Title: RNA helicase (PF3D7_0504400), Plasmodium falciparum

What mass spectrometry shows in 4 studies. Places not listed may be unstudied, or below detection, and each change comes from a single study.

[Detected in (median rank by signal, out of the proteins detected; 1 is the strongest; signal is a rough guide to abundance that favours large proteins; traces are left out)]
gametocytes; rank 1800 of 4300 (1 study)
cultured cells (Plasmodium falciparum with Homo sapiens); rank 1800 of 2500 (1 study)
cultured cells; rank 2300 of 3800 (2 studies, 2000 to 2600)
asexual blood stage (Plasmodium falciparum with Homo sapiens); rank 2900 of 5900 (1 study)